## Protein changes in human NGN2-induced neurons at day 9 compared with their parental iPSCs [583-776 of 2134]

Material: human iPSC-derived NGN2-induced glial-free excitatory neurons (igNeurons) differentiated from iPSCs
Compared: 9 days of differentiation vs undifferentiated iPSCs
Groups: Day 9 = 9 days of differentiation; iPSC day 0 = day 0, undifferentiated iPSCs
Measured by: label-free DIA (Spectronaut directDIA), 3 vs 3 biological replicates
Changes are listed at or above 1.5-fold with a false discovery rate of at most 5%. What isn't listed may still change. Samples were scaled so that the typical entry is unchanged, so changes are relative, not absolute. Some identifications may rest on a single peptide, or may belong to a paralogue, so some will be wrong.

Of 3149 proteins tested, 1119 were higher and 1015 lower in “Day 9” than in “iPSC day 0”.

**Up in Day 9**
Symbol	Fold change	q
SEZ6L2	6.8×	0.002
LNPK	6.7×	0.003
COMMD3	6.6×	0.0001
HSPA4L	6.6×	3e-06
PTGFRN	6.6×	1e-05
GSTM2	6.6×	4e-05
HTRA2	6.6×	0.0001
BPHL	6.5×	2e-06
TUBA8	6.5×	2e-05
PPFIA3	6.5×	0.0001
CKB	6.4×	3e-06
PRNP	6.4×	0.0002
AGAP3	6.3×	0.0003
MPRIP	6.3×	0.02
SNX18	6.3×	5e-06
NEDD4L	6.3×	2e-05
CEP170	6.3×	7e-06
SEPTIN10	6.3×	3e-06
GNB1	6.3×	2e-06
CHCHD6	6.2×	0.0001
CAMSAP2	6.2×	6e-05
NECAP1	6.2×	2e-05
NSF	6.1×	1e-06
CYB5R1	6.1×	0.0002
COL6A1	6.1×	3e-05
CCDC88A	6×	2e-05
SRSF12	6×	0.005
ATP12A	6×	0.005
INPP5F	6×	0.0006
GNS	5.9×	1e-05
FN3K	5.9×	0.0003
IFIT5	5.9×	8e-05
CORO1C	5.8×	2e-06
SGIP1	5.8×	0.006
DPYSL2	5.7×	3e-06
TMEM30A	5.7×	0.0008
FSCN1	5.7×	2e-06
SLC25A11	5.7×	9e-05
CEP41	5.6×	2e-05
PRKAR2A	5.6×	1e-06
GSDME	5.6×	0.0002
MAPRE2	5.6×	0.0004
SARM1	5.5×	1e-05
STMN1	5.5×	3e-05
GATM	5.4×	0.0001
MYEF2	5.4×	6e-06
HINT3	5.4×	8e-06
PFN2	5.3×	2e-06
ACTR1A	5.3×	4e-06
PODXL2	5.3×	0.002
PRKAR2B	5.3×	0.001
SPTBN2	5.3×	1e-05
ROBO1	5.3×	0.0003
HP1BP3	5.3×	0.0001
GDAP1	5.3×	0.01
FUCA1	5.3×	7e-06
TRIM36	5.3×	0.0002
RAB39B	5.2×	0.0001
DHRS7	5.2×	4e-05
AGRN	5.2×	0.0003
CD81	5.2×	3e-06
PPP1R18	5.2×	0.0006
TUBB8	5.1×	0.002
TUBA4A	5.1×	5e-05
VPS26B	5.1×	6e-06
TUBB2B	5.1×	0.0004
PACS2	5.1×	0.0001
MYO6	5.1×	0.0004
KIF21A	5.1×	6e-06
PLBD2	5×	4e-06
PLXNA1	5×	4e-05
WASF1	5×	0.0003
SBF1	5×	0.0001
HSDL1	5×	1e-05
MARK1	5×	0.0002
PTPN9	4.9×	0.03
KIF3A	4.9×	0.0009
GNB3	4.9×	0.02
ACVR1B	4.9×	0.0008
ABHD16A	4.9×	1e-05
PCYOX1L	4.9×	2e-05
MAPK8	4.9×	9e-06
ASAH1	4.9×	2e-05
RAB6A	4.8×	5e-06
DCTN3	4.8×	2e-05
TOLLIP	4.8×	8e-06
PIP4K2B	4.8×	1e-05
DLGAP4	4.8×	1e-05
PPP1R21	4.8×	4e-05
AP2A2	4.8×	2e-06
AGL	4.7×	9e-05
SH3BGRL3	4.7×	0.0003
NUDT3	4.7×	0.0003
CASK	4.7×	4e-06
PSAP	4.7×	0.0001
ACTR10	4.7×	1e-05
ADD2	4.7×	2e-05

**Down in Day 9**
Gene name	Fold change	q
UTP20	4.3×	0.01
CDH1	4.3×	0.02
PARP1	4.3×	3e-06
ABCE1	4.3×	0.0003
ABCF1	4.2×	2e-05
H1-5	4.2×	7e-05
PXDN	4.2×	0.0008
AK4	4.2×	1e-05
RPL10A	4.2×	1e-05
LEMD3	4.2×	0.0001
WDR36	4.2×	0.0005
HSPA14	4.2×	1e-05
DNAJB6	4.1×	0.0001
ACIN1	4.1×	0.0007
SLC39A14	4.1×	0.0002
ABCF2	4.1×	0.0004
HSD17B4	4.1×	1e-05
PABPC1	4.1×	2e-05
DAG1	4×	0.0002
EPB41L2	4×	9e-06
GPN1	4×	8e-05
AAAS	4×	4e-06
IDE	4×	3e-06
DHX57	4×	0.0001
RPS6	4×	3e-05
LPP	4×	4e-05
MYBBP1A	4×	2e-05
CDC73	4×	3e-05
RPL3	3.9×	3e-05
LSR	3.9×	0.002
ORC3	3.9×	0.03
PSMG1	3.9×	0.002
NUP50	3.9×	0.0001
ECPAS	3.9×	9e-06
ZC3H11A	3.9×	0.0001
WDR3	3.9×	0.0001
FKBP10	3.9×	4e-05
FADS2	3.8×	2e-05
PUS7	3.8×	9e-05
NLE1	3.8×	1e-05
RPS24	3.8×	0.0003
TARS1	3.8×	2e-05
G3BP1	3.8×	2e-05
GMPS	3.8×	8e-06
RPL10	3.8×	4e-06
RPL21	3.8×	8e-06
RPL11	3.8×	3e-06
ELP3	3.8×	8e-06
RPL36	3.8×	0.0003
PDCD11	3.8×	0.0006
TOMM34	3.8×	0.0001
RFC3	3.8×	0.002
SLC38A2	3.8×	0.003
HSPBP1	3.8×	2e-05
EDF1	3.8×	0.0001
RPL22	3.8×	6e-06
PHGDH	3.8×	7e-06
RPS17	3.7×	9e-06
RRBP1	3.7×	0.0003
RCC1	3.7×	1e-05
NIBAN2	3.7×	0.007
ZFAND5	3.7×	0.0005
ARPC1B	3.7×	4e-05
GEMIN4	3.7×	0.0002
PABPC4	3.7×	2e-05
NUFIP2	3.7×	1e-05
UBAP2	3.7×	1e-05
AASS	3.6×	8e-06
DEK	3.6×	2e-05
HPF1	3.6×	0.0005
DNAJC7	3.6×	6e-06
RPS11	3.6×	3e-05
NUP37	3.6×	1e-05
MAOA	3.6×	0.05
NT5DC1	3.6×	0.0001
BRAT1	3.6×	5e-05
RPL27A	3.6×	3e-05
INTS14	3.6×	0.0007
THUMPD3	3.5×	6e-05
NFYC	3.5×	0.0006
ITGA6	3.5×	2e-05
F11R	3.5×	9e-06
XRN2	3.5×	9e-06
P3H1	3.5×	4e-05
RPLP0	3.5×	3e-05
RPS27A	3.5×	0.0007
DNAJB1	3.5×	2e-05
RPL17	3.5×	1e-05
PRDX6	3.5×	8e-05
NAA10	3.5×	0.0005
FAM136A	3.4×	7e-05
RHOG	3.4×	0.0005
THOC2	3.4×	4e-05
BCAM	3.4×	5e-05
PTK7	3.4×	9e-05
RPL23	3.4×	9e-06
COL18A1	3.4×	0.0002